Title: PLEOSDRAFT_1088650 – UBC core domain-containing protein, Pleurotus ostreatus

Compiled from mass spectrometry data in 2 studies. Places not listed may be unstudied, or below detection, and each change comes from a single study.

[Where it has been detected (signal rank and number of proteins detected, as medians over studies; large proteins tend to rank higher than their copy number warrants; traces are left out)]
- cultured cells [#1400 of 3500 (2 studies, 860 to 2000)]

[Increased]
- xylose only vs glucose only as carbon source, in Pleurotus ostreatus mycelium grown in submerged culture: 2.3-fold (n=2)
- 70% glucose/30% xylose vs glucose only as carbon source, in Pleurotus ostreatus mycelium grown in submerged culture: 1.5-fold (n=2)
- 30% glucose/70% xylose vs glucose only as carbon source, in Pleurotus ostreatus mycelium grown in submerged culture: 1.7-fold (n=2)